# ZEAMMB73_Zm00001d014817 (GDSL esterase/lipase), Zea mays [C4J4U3]

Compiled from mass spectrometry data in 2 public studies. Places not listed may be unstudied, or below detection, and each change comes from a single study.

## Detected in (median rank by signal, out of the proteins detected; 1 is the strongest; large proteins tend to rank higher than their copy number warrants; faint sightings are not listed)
root  no. 940 of 2200 (1 study)
root (Zea mays with Herbaspirillum seropedicae)  no. 720 of 1000 (1 study)

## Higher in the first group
Herbaspirillum seropedicae HRC54 inoculation vs uninoculated — roots of maize seedlings (var. Dekalb 7815) grown in CaCl2 solution — 4.6-fold (n=3)